CD630_32500, DUF4364 family protein in Clostridioides difficile

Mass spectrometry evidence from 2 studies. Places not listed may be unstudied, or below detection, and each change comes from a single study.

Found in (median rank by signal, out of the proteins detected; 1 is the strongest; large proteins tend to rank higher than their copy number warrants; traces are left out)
• cultured cells: no. 760 of 1700 (2 studies, 700 to 810)
• cultured cells (Clostridioides difficile with Agathobacter rectalis): no. 1100 of 1700 (1 study)

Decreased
• co-culture with Agathobacter rectalis vs mono-culture, in Clostridioides difficile 630 grown anaerobically in mGAM medium: 1.6-fold (n=4)